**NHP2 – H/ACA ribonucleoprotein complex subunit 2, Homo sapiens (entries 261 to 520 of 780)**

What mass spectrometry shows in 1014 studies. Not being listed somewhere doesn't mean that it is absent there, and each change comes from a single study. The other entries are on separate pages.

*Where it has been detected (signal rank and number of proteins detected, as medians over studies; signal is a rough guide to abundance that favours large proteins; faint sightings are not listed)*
  ChiPS4 cells  #1500 of 3900 (1 study)
  hTERT RPE-1 cells  #2100 of 7100 (3 studies, 1800 to 4300)
  LNCaP cells  #1900 of 6100 (6 studies, 1400 to 2800)
  RKO cells  #1800 of 5200 (9 studies, middle half 1100 to 2100)
  CD4+ CAR-T cells  #1800 of 5100 (1 study)
  colon organoids  #1700 of 4800 (2 studies, 1500 to 1900)
  RPTEC/TERT1 cells  #1400 of 3300 (2 studies, 1400 to 1500)
  SK-OV-3 cells  #1400 of 3400 (6 studies, 600 to 3100)
  NCI-H23 cells  #1900 of 6100 (2 studies, 1400 to 2400)
  THP-1 macrophages  #1700 of 4800 (8 studies, middle half 1500 to 1900)
  1BR3-hTERT cells  #2100 of 7400 (1 study)
  OVCAR-8 cells  #1900 of 6000 (3 studies, 960 to 2700)
  EGI-1 cells  #1900 of 5800 (1 study)
  Burkitt lymphoma tumor  #1700 of 4900 (1 study)
  ovarian tumor  #2100 of 7300 (3 studies, 1500 to 2700)
  NCM460 cells  #920 of 1300 (1 study)
  786-O cells  #1200 of 2200 (1 study)
  PL-21 cells  #1900 of 5700 (1 study)
  regulatory T cells  #1400 of 3100 (1 study)
  SUIT-2.028 cells  #1100 of 1700 (1 study)
  HGEK-16 gingival keratinocytes (Homo sapiens with Aggregatibacter aphrophilus)  #1500 of 3300 (1 study)
  PEER cells  #1500 of 3400 (1 study)
  SD-1 cells  #1900 of 5700 (1 study)
  SGBS preadipocytes  #1300 of 2600 (1 study)
  OMM2.3 cells  #1500 of 3300 (1 study)
  HPNE cells  #1800 of 4900 (1 study)
  CHLA-266 cells  #1300 of 2700 (1 study)
  AsPC-1 cells  #1600 of 4000 (3 studies, 1200 to 2300)
  PC-3 cells  #2100 of 6600 (8 studies, middle half 1700 to 2300)
  SKM-1 cells  #2000 of 6000 (1 study)
  LOUCY cells  #1600 of 3600 (1 study)
  Capan-2 cells  #1600 of 3700 (2 studies, 1500 to 1600)
  colon cancer cells  #2000 of 6100 (1 study)
  WPMY-1 cells  #1400 of 3100 (1 study)
  lung  #1900 of 5300 (6 studies, 1500 to 3500)
  synovial fibroblasts  #1700 of 4100 (2 studies, 870 to 2500)
  coronary artery endothelial cells  #1800 of 4800 (2 studies, 1200 to 2400)
  intestinal epithelial cell monolayers  #1900 of 5500 (1 study)
  BT-474 cells  #2100 of 6100 (3 studies, 1600 to 3200)
  DAOY cells  #2000 of 5900 (2 studies, 1100 to 3000)
  OE33 cells  #1800 of 4600 (2 studies, 1300 to 2300)
  HK-2 cells (Homo sapiens with Severe acute respiratory syndrome coronavirus 2)  #1700 of 4300 (1 study)
  HPAF-II cells  #1400 of 2700 (3 studies, 690 to 1600)
  Huh7 cells (Homo sapiens with MERS coronavirus)  #2200 of 6900 (1 study)
  cholangiocytes  #2300 of 7500 (1 study)
  mesangial cells  #2200 of 6800 (1 study)
  MO3.13 cells  #1300 of 2400 (2 studies, 490 to 2100)
  AC16 cells (Homo sapiens with Severe acute respiratory syndrome coronavirus 2)  #1800 of 4400 (1 study)
  ECRF24 cells  #1500 of 3300 (1 study)
  tumor pericytes  #2000 of 5600 (1 study)
  head and neck squamous cell carcinoma tumor  #2500 of 9200 (1 study)
  skull  #1900 of 5100 (1 study)
  myospheres  #1300 of 2500 (1 study)
  monocyte-derived macrophages  #2000 of 5700 (5 studies, 1600 to 3800)
  451Lu cells  #1700 of 4000 (1 study)
  Caki-1 cells  #1500 of 3400 (1 study)
  DLD-1 cells  #1600 of 3800 (9 studies, middle half 1500 to 1900)
  Flp-In T-REx 293 cells  #2400 of 8300 (1 study)
  HGEK-16 gingival keratinocytes (Homo sapiens with Aggregatibacter aphrophilus with Aggregatibacter actinomycetemcomitans)  #1600 of 3300 (1 study)
  SK-N-SH cells  #1600 of 3300 (1 study)
  HGEK-16 gingival keratinocytes (Homo sapiens with Aggregatibacter actinomycetemcomitans)  #1600 of 3300 (1 study)
  iPSC-derived podocytes  #1600 of 3400 (1 study)
  Patu-T cells  #1400 of 2800 (1 study)
  melanoma  #2300 of 7300 (3 studies, 1300 to 3100)
  SK-N-SH cells (Homo sapiens with Japanese encephalitis virus)  #1500 of 3200 (1 study)
  epidermal keratinocytes  #1600 of 3400 (2 studies, 1500 to 1600)
  amniotic fluid cells  #1400 of 2700 (1 study)
  MCF7 and T47D cells  #2400 of 7400 (1 study)
  A431/CCKBR cells  #1600 of 3500 (1 study)
  thoracic aorta  #2300 of 6800 (1 study)
  pancreatic neuroendocrine neoplasm  #2300 of 7000 (1 study)
  skeletal muscle myotubes  #1600 of 3600 (1 study)
  colorectal cancer organoids  #2200 of 6200 (3 studies, 1500 to 3800)
  Hep3B2.1-7 cells  #2200 of 6600 (1 study)
  MDA-MB-231 cells  #1900 of 4500 (29 studies, middle half 1300 to 2200)
  colon mucosa  #1900 of 4900 (1 study)
  PL45 cells  #1400 of 2500 (1 study)
  induced neurons  #2300 of 6700 (4 studies, 1700 to 4600)
  N/TERT-1 keratinocytes  #2300 of 6900 (1 study)
  Hs 766T cells  #1400 of 2700 (1 study)
  TT cells  #2500 of 8100 (1 study)
  HPDE cells  #1400 of 2500 (1 study)
  ovarian carcinoma  #1900 of 4400 (1 study)
  low-grade serous ovarian carcinoma cell lines  #2100 of 5500 (1 study)
  Huh7 cells (Homo sapiens with Zika virus)  #1200 of 1800 (1 study)
  induced regulatory T cells  #1700 of 3500 (1 study)
  LS174T cells  #1900 of 4700 (2 studies, 1300 to 2500)
  A549 cells  #2200 of 6200 (23 studies, middle half 1800 to 2700)
  colorectal tumor  #2400 of 7000 (2 studies, 2300 to 2400)
  iPSC-derived dopaminergic neurons  #2600 of 8800 (1 study)
  astrocytes (Homo sapiens with Human immunodeficiency virus 1 with Severe acute respiratory syndrome coronavirus 2)  #2100 of 5600 (1 study)
  dentate gyrus  #2000 of 4900 (1 study)
  fibroblasts  #2100 of 5700 (6 studies, 1300 to 4500)
  EA.hy926 cells  #2500 of 7900 (2 studies, 2200 to 2800)
  SK-N-SH cells (Homo sapiens with West Nile virus)  #1600 of 3200 (1 study)
  H1792 cells  #1500 of 2900 (1 study)
  epidermis of skin equivalent  #1700 of 3700 (1 study)
  WaGa cells (Homo sapiens with Merkel cell polyomavirus)  #1800 of 4200 (1 study)
  T cells  #1800 of 4000 (5 studies, 820 to 2600)
  adipose-derived stem cells  #1600 of 3100 (1 study)
  esophagus  #2200 of 5900 (2 studies, 1800 to 2600)
  MDA-MB-468 cells  #2100 of 5400 (4 studies, 1200 to 3100)
  NCI-H1650 cells  #1600 of 3300 (1 study)
  bladder cancer cell lines  #2000 of 4900 (1 study)
  KM12L4a cells  #2100 of 5600 (1 study)
  A549 cells (Homo sapiens with Influenza B virus)  #2100 of 5300 (1 study)
  differentiated neural progenitor cells  #2200 of 5900 (1 study)
  cerebral organoids  #2200 of 5700 (6 studies, 1200 to 3100)
  A549 cells (Homo sapiens with Influenza A virus)  #2400 of 7100 (4 studies, 980 to 4500)
  HFFF2 cells  #2300 of 6700 (1 study)
  KCNR cells  #2700 of 8700 (1 study)
  C1R cells  #1400 of 2200 (1 study)
  COR-L24 cells  #2600 of 8500 (1 study)
  Caco-2 cells  #2200 of 5900 (2 studies, 2100 to 2400)
  JeKo-1 cells  #2100 of 5500 (1 study)
  Caco-2 cells (Homo sapiens with Severe acute respiratory syndrome coronavirus 2)  #2000 of 4900 (3 studies, 1600 to 2200)
  DU145 cells  #2300 of 6200 (2 studies, 1500 to 3000)
  MOLT-4 cells  #2200 of 5600 (2 studies, 1500 to 2800)
  epidermis  #1500 of 2600 (1 study)
  skin tumor  #2300 of 6500 (1 study)
  WM-266-4 cells  #1400 of 2500 (1 study)
  skin mast cells  #1600 of 2900 (1 study)
  A549 cells (Homo sapiens with Human adenovirus C serotype 5)  #2200 of 5600 (1 study)
  HFFF2 cells (Homo sapiens with Human betaherpesvirus 5)  #2400 of 6800 (1 study)
  iPSC-derived macrophages  #2500 of 7200 (2 studies, 1400 to 3500)
  SET-2 cells  #2300 of 5900 (1 study)
  KBM-7 cells  #2600 of 7500 (1 study)
  ACHN cells  #1700 of 3400 (1 study)
  H226 cells  #1700 of 3100 (1 study)
  RD cells  #2600 of 7700 (2 studies, 1900 to 3300)
  cancer-associated fibroblasts  #2400 of 6700 (2 studies, 1200 to 3700)
  U-87 MG cells  #2600 of 7900 (2 studies, 2300 to 3000)
  TIG-3 cells  #2400 of 6700 (1 study)
  SW1463 cells  #2800 of 8600 (1 study)
  MCF10A cells  #1700 of 3400 (9 studies, middle half 1500 to 2100)
  HPAC cells  #2000 of 4300 (2 studies, 1700 to 2200)
  RMG-1 cells  #1500 of 2500 (1 study)
  pancreatic islets  #2300 of 5800 (2 studies, 2000 to 2600)
  A-498 cells  #2200 of 5300 (2 studies, 1700 to 2700)
  limbal epithelial stem cells  #1900 of 4100 (1 study)
  DKFZ-BT40 cells  #2300 of 5600 (1 study)
  skin  #2000 of 4200 (4 studies, 1600 to 2200)
  U937 cells  #2200 of 5400 (6 studies, 860 to 3000)
  NCI-H660 cells  #3000 of 9500 (1 study)
  ABC-1 cells  #1800 of 3300 (1 study)
  umbilical vein endothelial cells  #2300 of 5900 (3 studies, 2300 to 2400)
  SUIT-2 cells  #1500 of 2300 (2 studies, 1400 to 1500)
  pancreatic β-like cell spheroids  #1500 of 2400 (1 study)
  A375R cells  #2300 of 5600 (1 study)
  RCC4 cells  #2400 of 6300 (1 study)
  neural stem cell spheroids  #1600 of 2600 (1 study)
  kidney organoids  #1900 of 3800 (2 studies, 1800 to 2000)
  RPE1 cells  #2100 of 4600 (3 studies, 1900 to 2600)
  Caki-2 cells  #1800 of 3300 (1 study)
  astrocytes (Homo sapiens with Severe acute respiratory syndrome coronavirus 2)  #2300 of 5600 (1 study)
  A549 cells (Homo sapiens with Severe acute respiratory syndrome coronavirus 2)  #2100 of 4500 (3 studies, 1300 to 2300)
  cardiac fibroblasts  #1900 of 3900 (1 study)
  C3A cells  #1800 of 3400 (1 study)
  THP-1 cells (Homo sapiens with Mycobacterium marinum)  #1700 of 3100 (1 study)
  carotid atherosclerotic plaque  #2100 of 4400 (1 study)
  LNCaP AI cells  #2600 of 6700 (1 study)
  BxPC-3 cells  #1800 of 3300 (3 studies, 1500 to 1800)
  naive pluripotent stem cells  #2000 of 4300 (1 study)
  iPSC-derived astrocytes  #2600 of 6800 (4 studies, 1200 to 3600)
  brain microvascular endothelial cells  #2200 of 4900 (5 studies, 1700 to 2300)
  neuroblastoma cells  #1900 of 3800 (1 study)
  RH36 cells  #2100 of 4300 (1 study)
  bone marrow mesenchymal stromal cells  #2200 of 4800 (2 studies, 1900 to 2500)
  MKL-1 cells (Homo sapiens with Merkel cell polyomavirus)  #2000 of 3900 (1 study)
  WM239A cells  #2700 of 7200 (1 study)
  N/TERT keratinocytes  #2200 of 4700 (1 study)
  SiHa cells (Homo sapiens with Human papillomavirus type 16)  #2000 of 3900 (1 study)
  A549-ACE2 cells  #2400 of 5700 (3 studies, 1700 to 4300)
  activated CD4+ T cells  #1900 of 3400 (1 study)
  MM6 cells  #2500 of 5900 (1 study)
  iPSC-derived neural cells  #2900 of 8300 (1 study)
  lentoid bodies  #3000 of 8700 (1 study)
  frontal lobe  #1700 of 2900 (1 study)
  bone marrow mesenchymal progenitor cells  #1900 of 3500 (1 study)
  nasal epithelium ALI culture  #2100 of 4300 (1 study)
  U1 cells (Homo sapiens with Human immunodeficiency virus 1)  #2600 of 6400 (1 study)
  ARPE-19 cells  #2600 of 6600 (2 studies, 1500 to 3800)
  valve interstitial cells  #2800 of 7600 (1 study)
  CD8+ T cell clones  #1700 of 2800 (1 study)
  breast  #2600 of 6600 (2 studies, 2400 to 2800)
  intermediate monocytes  #2100 of 4100 (1 study)
  adipose tissue mast cells  #1800 of 3000 (1 study)
  T2 cells  #2200 of 4700 (1 study)
  lung microvascular endothelial cells  #2200 of 4600 (1 study)
  U251 cells  #2700 of 6600 (2 studies, 2300 to 3000)
  myotubes  #2000 of 3700 (2 studies, 1700 to 2300)
  nasal epithelium ALI culture (Homo sapiens with Severe acute respiratory syndrome coronavirus 2)  #2100 of 4300 (1 study)
  NUGC cells  #1600 of 2200 (1 study)
  SeAx cells  #1900 of 3500 (1 study)
  H9 embryonic stem cells  #2200 of 4600 (1 study)
  peripheral blood mononuclear cells  #2600 of 6100 (4 studies, 1300 to 3600)
  MUTZ-3 cells  #2100 of 4200 (1 study)
  THP-1 cells (Homo sapiens with Semliki Forest virus)  #2300 of 4900 (1 study)
  brain organoids (Homo sapiens with Oropouche virus)  #2400 of 5200 (1 study)
  iPSC-derived cardioids  #2300 of 4600 (1 study)
  cartilage chondrocytes  #1900 of 3100 (1 study)
  Huh7 cells (Homo sapiens with SARS coronavirus)  #2700 of 6500 (1 study)
  SNU-423 cells  #2700 of 6600 (1 study)
  dermal fibroblasts  #2600 of 5700 (6 studies, 2200 to 3500)
  synovial membrane  #2800 of 7000 (1 study)
  RC-K8 cells  #3000 of 7800 (1 study)
  bile duct  #2300 of 4600 (1 study)
  high-grade glioma  #2300 of 4600 (1 study)
  SK-HEP-1 cells  #2100 of 3600 (1 study)
  LN-229 cells  #1800 of 2900 (1 study)
  LM3 cells  #2500 of 5300 (1 study)
  AGS cells  #2500 of 5300 (3 studies, 1700 to 2800)
  trophoblast stem cells  #2500 of 5200 (2 studies, 2100 to 2900)
  A549-ACE2 cells (Homo sapiens with Severe acute respiratory syndrome-related coronavirus)  #2600 of 5700 (1 study)
  A673 cells  #2700 of 5900 (2 studies, 1900 to 3500)
  GP2d cells  #2700 of 6200 (1 study)
  astrocytes  #2400 of 4800 (2 studies, 2200 to 2600)
  glioma stem cells  #3200 of 8500 (2 studies, 3000 to 3500)
  fibroblasts (Homo sapiens with human cytomegalovirus)  #2800 of 6600 (1 study)
  NALM-6 cells  #3200 of 8100 (1 study)
  intracellular in epithelial cells (Pseudomonas aeruginosa with Homo sapiens)  #2300 of 4200 (1 study)
  skin fibroblasts  #2400 of 4500 (5 studies, 2000 to 4200)
  dermal microvascular endothelial cells  #2900 of 6700 (2 studies, 1500 to 4300)
  hESC-derived organoids  #3100 of 7200 (1 study)
  Ewing sarcoma cells  #3100 of 7300 (1 study)
  retinal pigment epithelium  #3000 of 7100 (1 study)
  AC16 cells  #2900 of 6500 (2 studies, 1800 to 4000)
  cultured cancer cells  #3300 of 8300 (1 study)
  fibroblasts (Homo sapiens with Human betaherpesvirus 5)  #3000 of 6900 (1 study)
  PeTa cells  #2200 of 3700 (1 study)
  lymphoblastoid cells  #2200 of 3600 (2 studies, 1400 to 3000)
  tumor  #2900 of 6200 (1 study)
  Mast97 cells  #3400 of 8700 (1 study)
  coronary artery smooth muscle cells  #2200 of 3600 (2 studies, 1900 to 2600)
  keratinocytes  #2400 of 4300 (3 studies, 1700 to 2900)
  DKFZ-BT66 cells  #2800 of 5700 (1 study)
  A549-ACE2 cells (Homo sapiens with Severe acute respiratory syndrome coronavirus 2)  #2800 of 5700 (3 studies, 1800 to 4200)
  intestinal organoid monolayers (Homo sapiens with microbial community)  #3000 of 6300 (1 study)
  low-density neutrophils  #2100 of 3200 (1 study)
  SCC61 cells  #2100 of 3300 (1 study)
  T47D cells  #2700 of 5300 (4 studies, 1500 to 4000)
  A549 cells (Homo sapiens with Simian adenovirus Y25 with Severe acute respiratory syndrome coronavirus 2)  #3000 of 6400 (1 study)
  cortical organoids  #2900 of 6100 (1 study)
  QH cells  #2200 of 3500 (1 study)
  MAST109 cells  #3500 of 8700 (1 study)
  KGN cells  #2600 of 4600 (2 studies, 2500 to 2600)
  hepatocytes  #2400 of 3900 (2 studies, 2200 to 2500)
  3D bone model  #2200 of 3300 (1 study)
  brown adipocytes  #2100 of 3100 (1 study)
  TEX cells  #3100 of 6800 (1 study)
  proximal tubular epithelial cells  #3100 of 6400 (1 study)
  pancreatic tumor epithelium  #2200 of 3200 (1 study)
  enteroids  #3100 of 6300 (1 study)
  MEL202 R625G-DEG cells  #3500 of 7900 (1 study)
  urinary bladder  #2600 of 4600 (1 study)
  rectal cancer  #2500 of 4000 (1 study)
  glioblastoma cells  #3300 of 7200 (3 studies, 1400 to 3600)
  pericytes (Homo sapiens with Human immunodeficiency virus 1 with Severe acute respiratory syndrome coronavirus 2)  #3200 of 6500 (1 study)
  dental pulp stem cells  #2600 of 4400 (1 study)
  macrophages  #2500 of 3900 (1 study)